PP_4548 (Oxidoreductase) in Pseudomonas putida

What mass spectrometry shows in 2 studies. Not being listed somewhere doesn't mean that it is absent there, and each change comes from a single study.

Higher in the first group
engineered Pseudomonas putida KT2440 strain grown in M9 minimal medium | L-malate added to D-alanine vs D-alanine alone | 3.1× (n=3)
Pseudomonas putida KT2440 cells in early exponential growth | 30 mM NaF vs no NaF in PP_3125 deletion | 3.8× (n=3)
Pseudomonas putida KT2440 cells in early exponential growth | 0.2 mM NaF vs no NaF in crcB deletion | 4.2× (n=3)

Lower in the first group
engineered Pseudomonas putida KT2440 strain grown in M9 minimal medium | p-coumarate added to D-alanine and L-malate vs D-alanine and L-malate alone | 10× (n=3)